## Lysine acetylation sites in human HAP1 cells expressing catalytically inactive HDAC2

Human HAP1 cells expressing a catalytically inactive HDAC2 transgene from the AAVS1 locus, alongside endogenous HDAC2, were compared with wild-type cells. HDAC2 and its close paralogue HDAC1 act together in the NuRD, SIN3 and CoREST corepressor complexes. Acetylated peptides were enriched with an anti-acetyl-lysine antibody.

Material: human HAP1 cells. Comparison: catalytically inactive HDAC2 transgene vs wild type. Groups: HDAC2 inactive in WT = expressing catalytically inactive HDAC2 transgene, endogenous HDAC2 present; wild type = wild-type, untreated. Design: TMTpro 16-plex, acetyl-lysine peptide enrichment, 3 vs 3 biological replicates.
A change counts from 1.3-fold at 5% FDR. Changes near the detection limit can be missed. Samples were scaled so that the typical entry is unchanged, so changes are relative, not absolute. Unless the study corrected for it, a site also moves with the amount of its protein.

Of 19764 acetylation sites compared, 58 were higher and 34 lower in “HDAC2 inactive in WT” than in “wild type”.

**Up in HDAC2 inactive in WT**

| gene name | residue | accession | protein | fold change | q |
| --- | --- | --- | --- | --- | --- |
| PAX2 | K98 | Q02962 | Paired box protein Pax-2 | 4× | 0.002 |
| MTA2 | K592 | O94776 | Metastasis-associated protein MTA2 | 3.9× | 0.004 |
| RREB1 | K189 | Q92766 | Ras-responsive element-binding protein 1 | 3.8× | 0.04 |
| AGXT2 | K129 | Q9BYV1 | Alanine--glyoxylate aminotransferase 2, mitochondrial | 3.2× | 0.007 |
| HOXD8 | K12 | P13378 | Homeobox protein Hox-D8 | 3× | 0.002 |
| HOXC6 | K221 | P09630 | Homeobox protein Hox-C6 | 2.9× | 0.05 |
| ESRRG | K231 | P62508 | Estrogen-related receptor gamma | 2.6× | 0.05 |
| ALX4 | K42 | Q9H161 | Homeobox protein aristaless-like 4 | 2.6× | 0.01 |
| CUX1 | K852 | P39880 | Homeobox protein cut-like 1 | 2.4× | 0.007 |
| NOVA2 | K23 | Q9UNW9 | RNA-binding protein Nova-2 | 2.4× | 0.02 |
| TCEAL2 | K52 | Q9H3H9 | Transcription elongation factor A protein-like 2 | 2.4× | 0.04 |
| NFIB | K321 | O00712 | Nuclear factor 1 B-type | 2.3× | 0.004 |
| TMT1A | K105 | Q9H8H3 | Thiol S-methyltransferase TMT1A | 2.2× | 0.04 |
| CCND2 | K45 | P30279 | G1/S-specific cyclin-D2 | 2.2× | 0.004 |
| SP110 | K199 | Q9HB58 | Sp110 nuclear body protein | 2.1× | 0.007 |
| PRDM16 | K590 | Q9HAZ2 | Histone-lysine N-methyltransferase PRDM16 | 2.1× | 0.02 |
| EOMES | K641 | O95936 | Eomesodermin homolog | 2.1× | 0.04 |
| MACROH2A2 | K304 | Q9P0M6 | Core histone macro-H2A.2 | 2.1× | 0.004 |
| TMT1A | K219 | Q9H8H3 | Thiol S-methyltransferase TMT1A | 2× | 0.02 |
| MAMLD1 | K688 | Q13495 | Mastermind-like domain-containing protein 1 | 2× | 0.03 |
| HDAC2 | K439 | Q92769 | Histone deacetylase 2 | 2× | 0.007 |
| MYBL1 | K621 | P10243 | Myb-related protein A | 2× | 0.03 |
| ZNF185 | K313 | O15231 | Zinc finger protein 185 | 2× | 0.04 |
| ALX4 | K130 | Q9H161 | Homeobox protein aristaless-like 4 | 2× | 0.03 |
| MAMLD1 | K685 | Q13495 | Mastermind-like domain-containing protein 1 | 1.9× | 0.01 |
| BCL11A | K384 | Q9H165 | BCL11 transcription factor A | 1.9× | 0.03 |
| SP110 | K321 | Q9HB58 | Sp110 nuclear body protein | 1.9× | 0.03 |
| S100A11 | K103 | P31949 | Protein S100-A11 | 1.9× | 0.04 |
| MAPT | K628 | P10636 | Microtubule-associated protein tau | 1.9× | 0.02 |
| ETS1 | K245 | P14921 | Protein C-ets-1 | 1.8× | 0.03 |
| ANXA1 | K239 | P04083 | Annexin A1 | 1.8× | 0.02 |
| PAK1 | K63 | Q13153 | Serine/threonine-protein kinase PAK 1 | 1.8× | 0.01 |
| SNCA | K96 | P37840 | Alpha-synuclein | 1.8× | 0.01 |
| ANXA1 | K281 | P04083 | Annexin A1 | 1.8× | 0.02 |
| RCOR1 | K14 | Q9UKL0 | REST corepressor 1 | 1.8× | 0.03 |
| ANXA1 | K262 | P04083 | Annexin A1 | 1.7× | 0.03 |
| NPAS1 | K461 | Q99742 | Neuronal PAS domain-containing protein 1 | 1.7× | 0.03 |
| THYN1 | K16 | Q9P016 | Thymocyte nuclear protein 1 | 1.7× | 0.03 |
| ALDH1L1 | K669 | O75891 | Cytosolic 10-formyltetrahydrofolate dehydrogenase | 1.7× | 0.04 |
| MAML3 | K272 | Q96JK9 | Mastermind-like protein 3 | 1.7× | 0.05 |
| ANXA1 | K287 | P04083 | Annexin A1 | 1.7× | 0.02 |
| ANXA1 | K97 | P04083 | Annexin A1 | 1.7× | 0.03 |
| MLLT3 | K283 | P42568 | Protein AF-9 | 1.7× | 0.03 |
| ALCAM | K318 | Q13740 | CD166 antigen | 1.7× | 0.04 |
| ZNF740 | K78 | Q8NDX6 | Zinc finger protein 740 | 1.6× | 0.05 |
| ZNF260 | K189 | Q3ZCT1 | Zinc finger protein 260 | 1.6× | 0.04 |
| TWIST1 | K33 | Q15672 | Twist-related protein 1 | 1.6× | 0.03 |
| HMGN3 | K55 | Q15651 | High mobility group nucleosome-binding domain-containing protein 3 | 1.6× | 0.04 |
| FHL1 | K22 | Q13642 | Four and a half LIM domains protein 1 | 1.6× | 0.03 |
| HDAC2 | K221 | Q92769 | Histone deacetylase 2 | 1.6× | 0.03 |
| MAML3 | K480 | Q96JK9 | Mastermind-like protein 3 | 1.6× | 0.03 |
| ELMSAN1 | K1021 | A0A1C7CYX1 | ELM2 and SANT domain-containing protein 1 | 1.6× | 0.05 |
| HDAC2 | K75 | Q92769 | Histone deacetylase 2 | 1.5× | 0.03 |
| UBE2E3 | K54 | Q969T4 | Ubiquitin-conjugating enzyme E2 E3 | 1.5× | 0.04 |
| MACROH2A2 | K246 | Q9P0M6 | Core histone macro-H2A.2 | 1.5× | 0.04 |
| POU3F2 | K347 | P20265 | POU domain, class 3, transcription factor 2 | 1.5× | 0.04 |
| MTA2 | K595 | O94776 | Metastasis-associated protein MTA2 | 1.5× | 0.04 |
| TP73 | K150 | O15350 | Tumor protein p73 | 1.5× | 0.04 |

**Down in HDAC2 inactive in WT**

| gene | site | protein id | protein name | fold change | q |
| --- | --- | --- | --- | --- | --- |
| ACTL8 | K190 | Q9H568 | Actin-like protein 8 | 3× | 0.007 |
| GPC3 | K394 | P51654 | Glypican-3 | 2.7× | 0.004 |
| GPC3 | K340 | P51654 | Glypican-3 | 2.5× | 0.002 |
| GPC3 | K80 | P51654 | Glypican-3 | 2.2× | 0.005 |
| IRX4 | K250 | P78413 | Iroquois-class homeodomain protein IRX-4 | 2.2× | 0.04 |
| APBA1 | K479 | Q02410 | Amyloid-beta A4 precursor protein-binding family A member 1 | 2.2× | 0.01 |
| GPC3 | K467 | P51654 | Glypican-3 | 2× | 0.007 |
| BCAR1 | K425 | P56945 | Breast cancer anti-estrogen resistance protein 1 | 2× | 0.04 |
| LIN28A | K150 | Q9H9Z2 | Protein lin-28 homolog A | 2× | 0.03 |
| UBAP2L | K612 | Q14157 | Ubiquitin-associated protein 2-like | 1.9× | 0.04 |
| RBPMS | K6 | Q93062 | RNA-binding protein with multiple splicing | 1.8× | 0.04 |
| GPC4 | K58 | O75487 | Glypican-4 | 1.8× | 0.007 |
| GPC3 | K374 | P51654 | Glypican-3 | 1.8× | 0.04 |
| CRACD | K245 | Q6ZU35 | Capping protein-inhibiting regulator of actin dynamics | 1.8× | 0.03 |
| GPC4 | K104 | O75487 | Glypican-4 | 1.8× | 0.03 |
| ALMS1 | K3058 | Q8TCU4 | Centrosome-associated protein ALMS1 | 1.8× | 0.04 |
| HDAC1 | K469 | Q13547 | Histone deacetylase 1 | 1.8× | 0.04 |
| CRABP2 | K83 | P29373 | Cellular retinoic acid-binding protein 2 | 1.8× | 0.03 |
| POLR3A | K359 | O14802 | DNA-directed RNA polymerase III subunit RPC1 | 1.7× | 0.04 |
| GPC4 | K147 | O75487 | Glypican-4 | 1.7× | 0.05 |
| NAV3 | K482 | Q8IVL0 | Neuron navigator 3 | 1.7× | 0.02 |
| TPM3 | K77 | P06753 | Tropomyosin 3 | 1.7× | 0.04 |
| HDAC2 | K478 | Q92769 | Histone deacetylase 2 | 1.7× | 0.03 |
| HIC2 | K587 | Q96JB3 | Hypermethylated in cancer 2 protein | 1.6× | 0.04 |
| PYGB | K370 | P11216 | Glycogen phosphorylase, brain form | 1.6× | 0.04 |
| PYGB | K811 | P11216 | Glycogen phosphorylase, brain form | 1.6× | 0.03 |
| CALD1 | K618 | Q05682 | Caldesmon | 1.6× | 0.02 |
| HDAC2 | K474 | Q92769 | Histone deacetylase 2 | 1.6× | 0.04 |
| AKAP12 | K517 | Q02952 | A-kinase anchor protein 12 | 1.5× | 0.03 |
| AKAP12 | K1345 | Q02952 | A-kinase anchor protein 12 | 1.5× | 0.04 |
| EPRS1 | K974 | P07814 | Bifunctional glutamate/proline--tRNA ligase | 1.5× | 0.04 |
| EIF4ENIF1 | K758 | Q9NRA8 | Eukaryotic translation initiation factor 4E transporter | 1.5× | 0.04 |
| NES | K74 | P48681 | Nestin | 1.5× | 0.04 |
| SDC2 | K193 | P34741 | Syndecan-2 | 1.4× | 0.05 |

Many rising sites lie on developmental transcription factors, including homeobox proteins (HOXD8, HOXC6, ALX4, CUX1) and PAX2, EOMES and POU3F2. This fits derepression of developmental genes when HDAC1/2 complexes lose activity. Several glypican-3 and glypican-4 sites fall together, which more likely reflects less glypican protein than lower acetylation.